**dat, D-amino-acid transaminase, aminotransferase class IV ( D-alanine transaminase) in Cupriavidus metallidurans [Q1LL48]**

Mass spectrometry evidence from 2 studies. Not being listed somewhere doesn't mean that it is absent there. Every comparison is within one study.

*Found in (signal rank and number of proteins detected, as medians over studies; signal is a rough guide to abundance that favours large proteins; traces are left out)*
cultured cells | rank 480 of 1900 (2 studies, 380 to 570)

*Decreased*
Cupriavidus metallidurans CH34 cells in mineral water; copper ions (2 days) vs untreated: 2.9x (n=3)
Cupriavidus metallidurans CH34 cells in mineral water; copper ions (3 days) vs untreated: 3.1x (n=3)
Cupriavidus metallidurans CH34 cells in mineral water; copper ions (4 days) vs untreated: 2.3x (n=3)